# Homo sapiens SIX4 (Homeobox protein SIX4)

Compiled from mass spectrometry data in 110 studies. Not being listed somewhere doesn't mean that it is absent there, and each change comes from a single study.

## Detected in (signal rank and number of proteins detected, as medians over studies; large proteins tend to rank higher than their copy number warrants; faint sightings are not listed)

- KYSE-270 cells	no. 1700 of 8300 (1 study)
- SCaBER cells	no. 1900 of 5400 (1 study)
- germinal vesicle oocytes	no. 2000 of 6000 (1 study)
- LPS141 cells	no. 2700 of 6600 (1 study)
- EGI-1 cells	no. 2600 of 5800 (1 study)
- mesangial cells	no. 3000 of 6800 (1 study)
- prostate cancer cells	no. 3800 of 9600 (1 study)
- A2780 cells	no. 3400 of 7600 (2 studies, 3100 to 3700)
- SU.86.86 cells	no. 3600 of 7900 (1 study)
- HEK293T cells	no. 3600 of 7800 (7 studies, 2500 to 6100)
- induced pluripotent stem cells	no. 3700 of 7800 (7 studies, 2400 to 4800)
- EBC-1 cells	no. 3000 of 5000 (2 studies, 1300 to 4600)
- OV231 cells	no. 3600 of 7200 (1 study)
- iPSC-derived cardiomyocytes	no. 4700 of 11000 (1 study)
- embryonic stem cells	no. 4200 of 8000 (2 studies, 3900 to 4400)
- OVCAR-8 cells	no. 3700 of 6300 (2 studies, 2900 to 4600)
- HFFF-TERT fibroblasts (Homo sapiens with human cytomegalovirus)	no. 3600 of 5800 (1 study)
- colon cancer cells	no. 3800 of 6100 (1 study)
- COR-L24 cells	no. 4600 of 8500 (1 study)
- OV81.2 cells	no. 4300 of 7200 (1 study)
- foreskin fibroblasts	no. 4800 of 9000 (1 study)
- embryoid bodies	no. 4900 of 9500 (1 study)
- HCT116 cells	no. 4700 of 8700 (4 studies, 3800 to 6800)
- PEO1 cells	no. 4100 of 6300 (1 study)
- BT-20 cells	no. 4700 of 8100 (1 study)
- RKO cells	no. 4000 of 5900 (1 study)
- HEK293 cells	no. 4900 of 8700 (9 studies, middle half 4200 to 5300)
- HPAC cells	no. 4100 of 6100 (1 study)
- 2-cell embryo	no. 4200 of 6100 (1 study)
- cultured breast cell line	no. 4500 of 6900 (1 study)
- U2OS cells	no. 5000 of 8300 (2 studies, 4700 to 5300)
- PSN1 cells	no. 5200 of 8900 (1 study)
- Ishikawa cells	no. 4600 of 6800 (1 study)
- SW480 cells	no. 5300 of 8800 (2 studies, 5100 to 5500)
- cancer cell lines	no. 4900 of 7300 (1 study)
- A375 cells	no. 5300 of 8600 (2 studies, 5000 to 5600)
- LM2 cells	no. 4900 of 7100 (1 study)
- Flp-In T-REx 293 cells	no. 5400 of 8300 (1 study)
- PC-3 cells	no. 5200 of 7600 (3 studies, 2600 to 5900)
- OVCAR-3 cells	no. 5500 of 8700 (2 studies, 4300 to 6800)
- MCF-7 cells	no. 5300 of 7800 (3 studies, 4500 to 6000)
- SH-SY5Y cells	no. 5500 of 8400 (1 study)
- HT-29 cells	no. 5200 of 7500 (1 study)
- SNU-C5 cells	no. 5500 of 8000 (1 study)
- SNU-C5 cells (Homo sapiens with Escherichia coli)	no. 5900 of 9100 (1 study)
- HT-1080 cells	no. 5900 of 8900 (1 study)
- trophectoderm-like cells	no. 6000 of 8600 (1 study)
- MDA-MB-468 cells	no. 6900 of 11000 (1 study)

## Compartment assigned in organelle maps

- nucleus	NCI-H1568 cells, NCI-H1975 cells, NCI-H2009 cells, NCI-H727 cells, HEK293 cells
- nucleosol	HCC827 cells, MCF7 cells, NCI-H322 cells

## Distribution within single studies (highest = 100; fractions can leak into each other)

- ovary cancer cell lines 100, soft tissue cancer cell lines 96, endometrium cancer cell lines 90, esophagus cancer cell lines 86, down to biliary tract cancer cell lines 14
- HCC1187 cells 100, MCF7 cells 93, HCC1569 cells 77, LCC2 cells 67, down to SK-BR-3 cells 48
- SUM149PT cells 100, HCC1143 cells 88, MCF7 cells 86, HCC38 cells 71, down to MDA-MB-157 cells 29
- KYSE-270 cells 100, SU.86.86 cells 25, COR-L24 cells 15
- induced pluripotent stem cells 100, iPSC-derived endothelial cells 7
- fractions of neural stem cells: nucleus 100, whole 31, cytosol 18

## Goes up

- Torin plus CK2 inhibitor vs Torin alone, in cultured human cells (FamC set): 1.5-fold (n=4)
- CB039 (24 h) vs DMSO, in human HCT-116 colon cancer cells: 1.6-fold (n=4)
- POMGNT1 knockout vs wild type, in human HEK293T cells: 1.6-fold (n=5)
- MG132 (from 2 h after infection) vs no MG132, in vaccinia virus infection at 12 h, in human HFFF-TERT fibroblasts: 1.4-fold (n=3)
- iPSC 201B7 vs parental dermal fibroblasts, in human induced pluripotent stem cells 201B7 vs human dermal fibroblasts HDF1388 in culture: 5.8-fold (n=3)
- differentiation day 1 (24 h) vs proliferating myoblasts (day -1), in immortalized human KM155C25 skeletal muscle satellite cells: 1.6-fold (n=3)
- differentiation day 2 (48 h) vs proliferating myoblasts (day -1), in immortalized human KM155C25 skeletal muscle satellite cells: 1.3-fold (n=3)
- differentiation day 3 (72 h) vs proliferating myoblasts (day -1), in immortalized human KM155C25 skeletal muscle satellite cells: 1.4-fold (n=3)
- differentiation day 4 (96 h) vs proliferating myoblasts (day -1), in immortalized human KM155C25 skeletal muscle satellite cells: 1.4-fold (n=3)
- large cell neuroendocrine carcinoma vs adenocarcinoma, in early-stage non-small cell lung cancer tumours: 1.4-fold (n=10)
- tamoxifen-resistant (TAMR) cells with 4-hydroxytamoxifen vs parental cells in normal medium, in human MCF7 breast cancer cells: 1.6-fold (n=3)
- EZH2 inhibitor vs DMSO, in human OCI-Ly8 diffuse large B cell lymphoma cells: 1.5-fold (n=4)

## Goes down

- riboflavin-deficient vs 1 µM riboflavin medium, 144 h, in human A375 melanoma cells: 1.5-fold (n=5)
- cortical organoids (IDMA medium) vs undifferentiated iPSCs, in 10-week cortical organoids differentiated from human induced pluripotent stem cells vs human induced pluripotent stem cells (UCLiOO017-A-1 line): quantified only in iPSC (n=3)
- covalent PIN1 inhibitor CL41 vs DMSO, in cultured human cells: 1.5-fold (n=2)
- embryoid bodies vs iPSCs, in embryoid bodies differentiated from human hi12 iPSCs vs human hi12 induced pluripotent stem cells: 2.1-fold (n=3)
- gefitinib-resistant HCC827/GR vs parental HCC827, in human HCC827 lung adenocarcinoma cells: quantified only in HCC827 parental (n=3)
- COX6B1 knockout vs wild type, in human HEK293 cells: quantified only in Wild type (n=3)
- NDUFB10 knockout vs wild type, in human HEK293T cells: 1.9-fold (n=3)
- narciclasine (24 h) vs DMSO, in human HMC3 microglial cells: 1.9-fold (n=3)
- Inflachromene (5 days) vs untreated, in proliferative early-passage human IMR90 lung fibroblasts: 2.2-fold (n=3)
- day 1 vs day 0 of neuronal differentiation, in H9 human embryonic stem cells differentiating into induced neurons by NGN2 induction: 1.7-fold (n=2)
- day 2 vs day 0 of neuronal differentiation, in H9 human embryonic stem cells differentiating into induced neurons by NGN2 induction: 2.9-fold (n=2)
- day 4 vs day 0 of neuronal differentiation, in H9 human embryonic stem cells differentiating into induced neurons by NGN2 induction: 2.1-fold (n=2)
- day 6 vs day 0 of neuronal differentiation, in H9 human embryonic stem cells differentiating into induced neurons by NGN2 induction: 1.5-fold (n=2)
- day 8 vs day 0 of neuronal differentiation, in H9 human embryonic stem cells differentiating into induced neurons by NGN2 induction: 1.5-fold (n=2)
- day 60 vs day 5 of maturation, wild type, in human iPSC-derived cardiomyocytes: quantified only in WT day 5 (n=3)
- day 60 vs day 5 of maturation, cTnC D65A mutant, in human iPSC-derived cardiomyocytes: quantified only in D65A day 5 (n=3)
- iPSC-derived endothelial cells (day 21) vs undifferentiated iPSCs, in human iPSC-derived endothelial cells vs human induced pluripotent stem cells: 12-fold (n=3)
- day 17 of differentiation vs day 0, in human induced pluripotent stem cells differentiated into keratinocytes in culture: 2.3-fold (n=5)
- day 3 of neuronal differentiation vs undifferentiated iPSCs, in human KOLF2.1J iPSCs differentiated into neurons in culture: 2.3-fold (n=5)
- day 7 of neuronal differentiation vs undifferentiated iPSCs, in human KOLF2.1J iPSCs differentiated into neurons in culture: 3.6-fold (n=5)
- day 10 of neuronal differentiation vs undifferentiated iPSCs, in human KOLF2.1J iPSCs differentiated into neurons in culture: 5.3-fold (n=5)
- day 14 of neuronal differentiation vs undifferentiated iPSCs, in human KOLF2.1J iPSCs differentiated into neurons in culture: 11-fold (n=5)
- day 28 of neuronal differentiation vs undifferentiated iPSCs, in human KOLF2.1J iPSCs differentiated into neurons in culture: quantified only in day 0 (n=5)
- day 7 of differentiation vs day 0 iPSCs, in human Ff-I01 iPSCs differentiated into hepatocyte-like cells in 2D culture: 3.9-fold (n=3)
- day 9 of differentiation vs day 0 iPSCs, in human Ff-I01 iPSCs differentiated into hepatocyte-like cells in 2D culture: 10-fold (n=3)
- day 11 of differentiation vs day 0 iPSCs, in human Ff-I01 iPSCs differentiated into hepatocyte-like cells in 2D culture: 15-fold (n=3)
- day 13 of differentiation vs day 0 iPSCs, in human Ff-I01 iPSCs differentiated into hepatocyte-like cells in 2D culture: 22-fold (n=3); this study has 2 more such comparisons
- day 15 of differentiation vs day 0, wild type, in human LUHMES cells differentiated towards neurons in culture: 1.6-fold (n=3)
- palbociclib (7 days) vs DMSO, in serum-containing medium, in human MDA-MB-231 breast cancer cells: 1.3-fold (n=2)
- palbociclib (7 days) vs DMSO, serum-free medium for the last 24 h, in human MDA-MB-231 breast cancer cells: 1.3-fold (n=3)
- DNMT3L knockout vs wild type, in chromatin-enriched fraction of human H9 naive pluripotent stem cells: 1.7-fold (n=3)
- 5 uM brequinar (7 days) vs DMSO, in human PaTu-8902 pancreatic cancer cells: 1.3-fold (n=3)
- differentiation for 10 days vs undifferentiated, wild type, in human SH-SY5Y neuroblastoma cells: 1.9-fold (n=3)
- Nutlin-3a (24 h) vs DMSO, in parental cells, in human U2OS osteosarcoma cells: 1.6-fold (n=10)
- Nutlin-3a (24 h) vs DMSO, in RFX7 knock-out cells, in human U2OS osteosarcoma cells: 1.6-fold (n=10)
- H2O2 (60 min) vs untreated, in chromatin fraction of human U2OS cells: 1.9-fold (n=4)

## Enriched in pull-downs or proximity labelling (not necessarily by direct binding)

- BirA*-GR pull-down vs BirA* alone, both with dexamethasone, in BioID streptavidin pull-downs of BirA*-GR from human Flp-In T-REx 293 cells vs streptavidin pull-downs of BirA* control from human Flp-In T-REx 293 cells: quantified only in GR Dex (n=2)
- EYA4-APEX vs cytosolic APEX, in APEX proximity-labelling streptavidin pull-downs from human HEK293 cells expressing mu-opioid receptor: 6.2-fold (n=3)
- GlcNAz labeling vs no GlcNAz, in GlcNAz click-chemistry pull-downs from human HEK293T cells: 8.4-fold (n=3)
- C-terminal BirA-PAX3-FOXO1 proximity labelling vs BirA alone, in streptavidin pull-downs of biotinylated proteins from human HEK293T cells: quantified only in C-BirA PAX3-FOXO1 (n=4)
- FLAG-GABARAPL1 pull-down vs control, in anti-FLAG pull-downs from human HEK293T cells: quantified only in GABARAPL1 WT (n=2)
- MAFG miniTurbo pull-down (DMSO) vs NLS-miniTurbo control, in streptavidin pull-downs of biotinylated proteins from human HEK293T cells expressing miniTurbo fusions: 28-fold (n=2)
- ZNF746 miniTurbo pull-down (DMSO) vs NLS-miniTurbo control, in streptavidin pull-downs of biotinylated proteins from human HEK293T cells expressing miniTurbo fusions: quantified only in ZNF746 DMSO (n=3)
- Ac4GalNAz-labelled pull-down vs vehicle (DMSO) pull-down, in streptavidin pull-downs of newly synthesized extracellular matrix proteins from human NCI-H358 lung carcinoma cells grown in decellularized rat lung scaffolds: quantified only in scaffold Ac4GalNAz (n=3)
- Ac4GalNAz-labelled pull-down vs vehicle (DMSO) pull-down, in streptavidin pull-downs of newly synthesized extracellular matrix proteins from human NCI-H358 lung carcinoma cell tumoroids: quantified only in tumoroid Ac4GalNAz (n=4)
- myc-BirA*-TLE1 proximity labelling vs myc-BirA* alone, in streptavidin pull-downs from human U2OS cells expressing myc-BirA* constructs: 8.5-fold (n=2)
- myc-BirA*-TLE3 proximity labelling vs myc-BirA* alone, in streptavidin pull-downs from human U2OS cells expressing myc-BirA* constructs: 8.9-fold (n=2)
- TurboID-Δ40p53α pull-down vs TurboID alone, in streptavidin pull-downs from human U2OS Flp-In T-REx cells expressing TurboID fusions, induced with tetracycline for 24 h: quantified only in Δ40p53α (n=3)

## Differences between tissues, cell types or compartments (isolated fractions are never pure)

- HUVECs vs iPSCs, in Homo sapiens: quantified only in iPSC (n=3)
- nucleus vs whole cell input, in human neural stem cells: 3.3-fold higher (n=4)
- nucleus vs cytosol, in human neural stem cells: 5.5-fold higher (n=4)

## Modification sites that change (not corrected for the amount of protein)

- S44 phosphorylation (Q9UIU6): 10% serum (10 min) vs untreated, in human cardiac myocytes (HCM) in culture: 1.7-fold lower (n=4)
- S44 phosphorylation (Q9UIU6): kinase-dead DYRK1A(K188R)-SFB vs wild-type DYRK1A-SFB overexpression, in human RPE-1 retinal pigment epithelial cells: 1.7-fold lower (n=4)
- S5 phosphorylation (Q9UIU6): LB-100 (4 µM, 12 h) vs untreated, in human SW-480 colorectal adenocarcinoma cells: 1.6-fold lower (n=4)